## Fbxw9 (F-box/WD repeat-containing protein 9), Rattus norvegicus [F1MAM1]

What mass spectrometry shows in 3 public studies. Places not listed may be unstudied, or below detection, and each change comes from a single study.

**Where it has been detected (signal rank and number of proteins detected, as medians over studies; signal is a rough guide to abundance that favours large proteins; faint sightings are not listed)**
- spermatocytes | #830 of 4300 (1 study)
- spermatids | #930 of 4200 (1 study)
- testis | #2500 of 5600 (1 study)
- Sertoli cells | #2600 of 4400 (1 study)
- cultured neuronal cells | #4100 of 6300 (1 study)

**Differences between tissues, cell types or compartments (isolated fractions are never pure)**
- testis vs kidney [Rattus norvegicus]: quantified only in testis (n=4)